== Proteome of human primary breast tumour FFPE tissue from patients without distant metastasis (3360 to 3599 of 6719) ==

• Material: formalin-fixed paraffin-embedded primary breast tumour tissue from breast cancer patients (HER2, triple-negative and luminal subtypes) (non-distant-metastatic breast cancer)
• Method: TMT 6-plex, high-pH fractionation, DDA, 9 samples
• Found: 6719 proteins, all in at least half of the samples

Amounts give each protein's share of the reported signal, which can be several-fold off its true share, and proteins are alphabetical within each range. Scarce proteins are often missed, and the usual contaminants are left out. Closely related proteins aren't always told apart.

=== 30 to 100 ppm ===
Angio-associated migratory cell protein (AAMP) [C9JEH3]; Alanyl-tRNA editing protein Aarsd1 (AARSD1) [Q9BTE6]; Actin-related protein 10 (ACTR10) [Q9NZ32]; Beta-centractin (ACTR1B) [P42025]; ADP-dependent glucokinase (ADPGK) [Q9BRR6]; Protein argonaute-1 (AGO1) [Q9UL18]; Protein ELYS (AHCTF1) [Q8WYP5]; Allograft inflammatory factor 1-like (AIF1L) [Q9BQI0]; A-kinase anchor protein 8 (AKAP8) [O43823]; Dolichyl pyrophosphate Man9GlcNAc2 alpha-1,3-glucosyltransferase (ALG6) [A2A2G4]; N-acetylglucosamine-6-phosphate deacetylase (AMDHD2) [Q9Y303]; Angiopoietin-related protein 2 (ANGPTL2) [Q9UKU9]; Serine/threonine-protein phosphatase 6 regulatory ankyrin repeat subunit B (ANKRD44) [Q8N8A2]; Rho GTPase-activating protein 12 (ARHGAP12) [Q8IWW6].
Rho guanine nucleotide exchange factor 16 (ARHGEF16) [Q5VV41]; Rho guanine nucleotide exchange factor 18 (ARHGEF18) [Q6ZSZ5]; Rho guanine nucleotide exchange factor 40 (ARHGEF40) [Q8TER5]; Splicing regulator ARVCF (ARVCF) [O00192]; Activating signal cointegrator 1 complex subunit 1 (ASCC1) [Q8N9N2]; Ataxin-2 (ATXN2) [Q99700]; Breast cancer anti-estrogen resistance protein 1 (BCAR1) [P56945]; Bcl-2-like protein 1 (BCL2L1) [Q07817]; Bcl-2-like protein 13 (BCL2L13) [A0A087WX97]; Bridging integrator 3 (BIN3) [Q9NQY0]; Biogenesis of lysosome-related organelles complex 1 subunit 4 (BLOC1S4) [Q9NUP1]; ADP-ribosyl cyclase/cyclic ADP-ribose hydrolase 2 (BST1) [A6NC48]; Uncharacterized protein C11orf98 (C11orf98) [E9PRG8]; Uncharacterized protein C6orf47 (C6orf47) [O95873].
Complement component C8 alpha chain (C8A) [P07357]; Cell adhesion molecule 1 (CADM1) [Q9BY67]; Adenylyl cyclase-associated protein 2 (CAP2) [P40123]; Calpain-7 (CAPN7) [Q9Y6W3]; Coiled-coil domain-containing protein 25 (CCDC25) [Q86WR0]; Platelet glycoprotein 4 (CD36) [P16671]; CDKN2A-interacting protein (CDKN2AIP) [Q9NXV6]; Cyclin-dependent kinase 4 inhibitor C (CDKN2C) [P42773]; CUG triplet repeat, RNA binding protein 1, isoform CRA_c (CELF1) [G5EA30]; Liver carboxylesterase 1 (CES1) [P23141]; CGG triplet repeat-binding protein 1 (CGGBP1) [Q9UFW8]; MICOS complex subunit MIC25 (CHCHD6) [J3QTA6]; Rab proteins geranylgeranyltransferase component A 1 (CHM) [P24386]; Ubiquinone biosynthesis protein COQ9, mitochondrial (COQ9) [O75208].
Heme A synthase COX15 (COX15) [Q7KZN9]; Cyclic AMP-responsive element-binding protein 1 (CREB1) [P16220]; Casein kinase II subunit alpha' (CSNK2A2) [P19784]; Cleavage stimulation factor subunit 1 (CSTF1) [Q05048]; Pro-cathepsin H (CTSH) [P09668]; Cullin-7 (CUL7) [Q14999]; Copper homeostasis protein cutC homolog (CUTC) [Q9NTM9]; Cytoplasmic FMR1-interacting protein 2 (CYFIP2) [Q96F07]; Cytochrome P450 20A1 (CYP20A1) [Q6UW02]; Diacylglycerol lipase-beta (DAGLB) [Q8NCG7]; Death-associated protein 1 (DAP) [P51397]; Dynactin subunit 4 (DCTN4) [Q9UJW0]; ATP-dependent RNA helicase DDX18 (DDX18) [Q9NVP1]; DENN domain-containing protein 10 (DENND10) [Q8TCE6].
DEP domain-containing mTOR-interacting protein (DEPTOR) [Q8TB45]; Deoxyguanosine kinase, mitochondrial (DGUOK) [Q16854]; Protein diaphanous homolog 2 (DIAPH2) [C9J6U3]; Disco-interacting protein 2 homolog A (DIP2A) [Q14689]; ATP synthase subunit s, mitochondrial (DMAC2L) [Q99766]; DnaJ homolog subfamily C member 10 (DNAJC10) [Q8IXB1]; Dymeclin (DYM) [Q7RTS9]; Dysferlin (DYSF) [O75923]; Extracellular matrix protein 1 (ECM1) [Q16610]; Enhancer of mRNA-decapping protein 3 (EDC3) [Q96F86]; eIF-2-alpha kinase GCN2 (EIF2AK4) [Q9P2K8]; Eukaryotic translation initiation factor 2D (EIF2D) [P41214]; Elongator complex protein 2 (ELP2) [Q6IA86]; Ectonucleotide pyrophosphatase/phosphodiesterase family member 1 (ENPP1) [P22413].
Endoplasmic reticulum lectin 1 (ERLEC1) [Q96DZ1]; Envoplakin (EVPL) [K7EKI0]; Exosome complex component RRP41 (EXOSC4) [Q9NPD3]; Exosome complex component MTR3 (EXOSC6) [Q5RKV6]; Fatty acid-binding protein, heart (FABP3) [P05413]; Protein FAM98B (FAM98B) [Q52LJ0]; IgG receptor FcRn large subunit p51 (FCGRT) [P55899]; Squalene synthase (FDFT1) [P37268]; Four and a half LIM domains protein 2 (FHL2) [J3KNW4]; Galactocerebrosidase (GALC) [P54803]; Glycine amidinotransferase, mitochondrial (GATM) [P50440]; Glutamate--cysteine ligase regulatory subunit (GCLM) [P48507]; Gem-associated protein 4 (GEMIN4) [P57678]; Glycerol kinase (GK) [P32189].
Protein GOLM2 (GOLM2) [Q6P4E1]; Histone deacetylase 2 (HDAC2) [Q92769]; Protein deacetylase HDAC6 (HDAC6) [Q9UBN7]; Hepatoma-derived growth factor-related protein 3 (HDGFL3) [Q9Y3E1]; Hexokinase-3 (HK3) [P52790]; High mobility group protein B3 (HMGB3) [O15347]; Heterogeneous nuclear ribonucleoprotein L-like (HNRPLL) [D6W592]; BLOC-2 complex member HPS6 (HPS6) [Q86YV9]; Islet cell autoantigen 1 (ICA1) [Q05084]; Isopentenyl-diphosphate Delta-isomerase 1 (IDI1) [Q13907]; Interferon-induced protein 44 (IFI44) [Q8TCB0]; Immunoglobulin lambda variable 8-61 (IGLV8-61) [A0A075B6I0]; Inositol monophosphatase 2 (IMPA2) [O14732]; Integrator complex subunit 10 (INTS10) [Q9NVR2].
Importin-11 (IPO11) [Q9UI26]; IQ motif and SEC7 domain-containing protein 1 (IQSEC1) [Q6DN90]; Interferon regulatory factor 9 (IRF9) [Q00978]; Immunoglobulin superfamily containing leucine-rich repeat protein (ISLR) [O14498]; E3 ubiquitin-protein ligase Itchy homolog (ITCH) [Q96J02]; Protein jagunal homolog 1 (JAGN1) [Q8N5M9]; Kinesin-like protein KIF3B (KIF3B) [O15066]; Lysocardiolipin acyltransferase 1 (LCLAT1) [Q6UWP7]; Inner nuclear membrane protein Man1 (LEMD3) [Q9Y2U8]; DNA ligase 1 (LIG1) [P18858]; Protein LSM14 homolog B (LSM14B) [Q9BX40]; U6 snRNA-associated Sm-like protein LSm4 (LSM4) [V9GZ56]; m-AAA protease-interacting protein 1, mitochondrial (MAIP1) [Q8WWC4]; Dual specificity mitogen-activated protein kinase kinase 3 (MAP2K3) [P46734].
MAP/microtubule affinity-regulating kinase 3 (MARK3) [J3KNR0]; Menin (MEN1) [O00255]; eEF1A lysine and N-terminal methyltransferase (METTL13) [Q8N6R0]; 72 kDa type IV collagenase (MMP2) [P08253]; Large ribosomal subunit protein uL2m (MRPL2) [Q5T653]; Large ribosomal subunit protein uL23m (MRPL23) [Q16540]; Large ribosomal subunit protein mL48 (MRPL48) [Q96GC5]; Large ribosomal subunit protein mL50 (MRPL50) [Q8N5N7]; Small ribosomal subunit protein uS11m (MRPS11) [P82912]; Protein misato homolog 1 (MSTO1) [Q9BUK6]; Mitochondrial carrier homolog 1 (MTCH1) [Q9NZJ7]; Myotubularin-related protein 12 (MTMR12) [Q9C0I1]; Metaxin-1 (MTX1) [Q13505]; Metaxin-2 (MTX2) [O75431].
Matrix remodeling-associated protein 8 (MXRA8) [Q9BRK3]; Unconventional myosin-Va (MYO5A) [Q9Y4I1]; NEDD4-binding protein 1 (N4BP1) [O75113]; Neurocan core protein (NCAN) [O14594]; NADH dehydrogenase [ubiquinone] 1 alpha subcomplex assembly factor 3 (NDUFAF3) [Q9BU61]; NADH dehydrogenase [ubiquinone] 1 alpha subcomplex assembly factor 4 (NDUFAF4) [Q9P032]; Negative elongation factor E (NELFE) [P18615]; Nexilin (NEXN) [Q0ZGT2]; Nuclear transcription factor Y subunit gamma (NFYC) [Q13952]; Nucleoside diphosphate kinase (NME4) [F2Z2X0]; Nicotinamide/nicotinic acid mononucleotide adenylyltransferase 1 (NMNAT1) [Q9HAN9]; Neuropilin-1 (NRP1) [E7EX60]; Cytosolic 5'-nucleotidase 3A (NT5C3A) [Q9H0P0]; Iron-sulfur cluster transfer protein NUBPL (NUBPL) [Q8TB37].
Nuclear pore complex protein Nup153 (NUP153) [P49790]; Nucleoporin NUP35 (NUP35) [Q8NFH5]; Nucleoporin p58/p45 (NUP58) [Q9BVL2]; Oxysterol-binding protein-related protein 9 (OSBPL9) [Q96SU4]; Platelet-activating factor acetylhydrolase 2, cytoplasmic (PAFAH2) [Q99487]; Pantothenate kinase 2, mitochondrial (PANK2) [Q9BZ23]; Phosducin-like protein 3 (PDCL3) [Q9H2J4]; Chronophin (PDXP) [Q96GD0]; Geranylgeranyl transferase type-1 subunit beta (PGGT1B) [P53609]; Phosphatidylinositol 4-kinase alpha (PI4KA) [J3KN10]; Phosphatidylinositol 5-phosphate 4-kinase type-2 alpha (PIP4K2A) [P48426]; Pirin (PIR) [O00625]; Phospholipase B-like 1 (PLBD1) [Q6P4A8]; GDP-fucose protein O-fucosyltransferase 1 (POFUT1) [Q9H488].
Protein O-glucosyltransferase 1 (POGLUT1) [Q8NBL1]; Pogo transposable element with ZNF domain (POGZ) [Q7Z3K3]; DNA polymerase delta subunit 2 (POLD2) [A0A087WWF6]; DNA-directed RNA polymerases I and III subunit RPAC1 (POLR1C) [O15160]; Peptidyl-prolyl cis-trans isomerase C (PPIC) [P45877]; Inositol hexakisphosphate and diphosphoinositol-pentakisphosphate kinase 2 (PPIP5K2) [A0A087WZV0]; Serine/threonine-protein phosphatase 1 regulatory subunit 10 (PPP1R10) [Q96QC0]; Nuclear inhibitor of protein phosphatase 1 (PPP1R8) [Q12972]; Serine/threonine-protein phosphatase 4 regulatory subunit 3A (PPP4R3A) [Q6IN85]; Peptidylprolyl isomerase domain and WD repeat-containing protein 1 (PPWD1) [Q96BP3]; Polyglutamine-binding protein 1 (PQBP1) [O60828]; Pre-mRNA-splicing factor 38B (PRPF38B) [Q5VTL8]; Exopolyphosphatase PRUNE1 (PRUNE1) [Q86TP1]; Ras-related protein Rab-27A (RAB27A) [P51159].
Ral GTPase-activating protein subunit alpha-2 (RALGAPA2) [Q2PPJ7]; Pre-mRNA-splicing factor RBM22 (RBM22) [Q9NW64]; HCG2043421, isoform CRA_c (RBPMS) [B4E3T4]; Replication factor C subunit 2 (RFC2) [P35250]; Replication factor C subunit 3 (RFC3) [P40938]; Replication factor C subunit 5 (RFC5) [P40937]; Regulator of G-protein signaling 10 (RGS10) [O43665]; Ribosomal oxygenase 1 (RIOX1) [Q9H6W3]; Receptor-interacting serine/threonine-protein kinase 1 (RIPK1) [Q13546]; Required for meiotic nuclear division protein 1 homolog (RMND1) [Q9NWS8]; Regulation of nuclear pre-mRNA domain-containing protein 2 (RPRD2) [Q5VT52]; Ras-related protein R-Ras2 (RRAS2) [P62070]; NAD(P)H oxidoreductase RTN4IP1, mitochondrial (RTN4IP1) [Q8WWV3]; Nucleoporin SEH1 (SEH1L) [Q96EE3].
Selenide, water dikinase 2 (SEPHS2) [Q99611]; Secreted frizzled-related protein 2 (SFRP2) [Q96HF1]; Delta-sarcoglycan (SGCD) [Q92629]; SH3 domain-binding protein 4 (SH3BP4) [Q9P0V3]; SH3 domain-containing protein 19 (SH3D19) [Q5HYK7]; Shiftless antiviral inhibitor of ribosomal frameshifting protein (SHFL) [Q9NUL5]; NAD-dependent protein deacetylase sirtuin-2 (SIRT2) [A0A087WYM3]; Superkiller complex protein 8 (SKIC8) [Q9GZS3]; Mitochondrial adenyl nucleotide antiporter SLC25A25 (SLC25A25) [Q6KCM7]; Solute carrier family 2, facilitated glucose transporter member 1 (SLC2A1) [P11166]; Zinc transporter 7 (SLC30A7) [Q8NEW0]; Sorting nexin-15 (SNX15) [Q9NRS6]; Sorbin and SH3 domain-containing protein 1 (SORBS1) [Q9BX66]; Sortilin (SORT1) [Q99523].
Ankyrin repeat domain-containing protein SOWAHC (SOWAHC) [Q53LP3]; Spermatogenesis-associated protein 20 (SPATA20) [Q8TB22]; Maspardin (SPG21) [Q9NZD8]; SRC kinase-signaling inhibitor 1 (SRCIN1) [A0A087X165]; Splicing regulatory glutamine/lysine-rich protein 1 (SREK1) [Q8WXA9]; Soluble scavenger receptor cysteine-rich domain-containing protein SSC5D (SSC5D) [A1L4H1]; Syntaxin-3 (STX3) [Q13277]; Translational activator of cytochrome c oxidase 1 (TACO1) [Q9BSH4]; Transcription initiation factor TFIID subunit 10 (TAF10) [Q12962]; Serine/threonine-protein kinase TAO1 (TAOK1) [Q7L7X3]; tRNA (guanosine(18)-2'-O)-methyltransferase TARBP1 (TARBP1) [Q13395]; Transducin beta-like protein 3 (TBL3) [Q12788]; Tandem C2 domains nuclear protein (TC2N) [Q8N9U0]; TRPM8 channel-associated factor 1 (TCAF1) [Q9Y4C2].
Telomere length regulation protein TEL2 homolog (TELO2) [Q9Y4R8]; Testis-expressed protein 10 (TEX10) [Q9NXF1]; tRNA (guanine(6)-N(2))-methyltransferase THUMP3 (THUMPD3) [Q9BV44]; Cytotoxic granule associated RNA binding protein TIA1 (TIA1) [P31483]; Mitochondrial import inner membrane translocase subunit Tim13 (TIMM13) [Q9Y5L4]; Complex I assembly factor TIMMDC1, mitochondrial (TIMMDC1) [Q9NPL8]; Tight junction protein ZO-3 (TJP3) [O95049]; Protein TMED8 (TMED8) [Q6PL24]; Transmembrane protein 245 (TMEM245) [Q9H330]; Transmembrane protein 87A (TMEM87A) [Q8NBN3]; Thioredoxin-related transmembrane protein 2 (TMX2) [Q9Y320]; TOM1-like protein 2 (TOM1L2) [Q6ZVM7]; TOX high mobility group box family member 4 (TOX4) [O94842]; Triple functional domain protein (TRIO) [O75962].
TRIO and F-actin-binding protein (TRIOBP) [Q9H2D6]; Thyroid receptor-interacting protein 6 (TRIP6) [Q15654]; Transformation/transcription domain-associated protein (TRRAP) [Q9Y4A5]; Testis-specific Y-encoded-like protein 5 (TSPYL5) [Q86VY4]; U5 small nuclear ribonucleoprotein TSSC4 (TSSC4) [Q9Y5U2]; Tetratricopeptide repeat protein 39C (TTC39C) [Q8N584]; Thioredoxin reductase 2, mitochondrial (TXNRD2) [Q9NNW7]; Ubiquitin-conjugating enzyme E2 H (UBE2H) [P62256]; Ubiquitin-conjugating enzyme E2 J1 (UBE2J1) [Q9Y385]; Ubiquitin conjugation factor E4 B (UBE4B) [O95155]; UBX domain-containing protein 6 (UBXN6) [Q9BZV1]; Vacuolar protein sorting-associated protein VTA1 homolog (VTA1) [Q9NP79]; Tryptophan--tRNA ligase, mitochondrial (WARS2) [Q9UGM6]; Pre-mRNA-splicing regulator WTAP (WTAP) [Q15007].
Xylulose kinase (XYLB) [O75191]; Zinc finger CCCH domain-containing protein 7A (ZC3H7A) [Q8IWR0].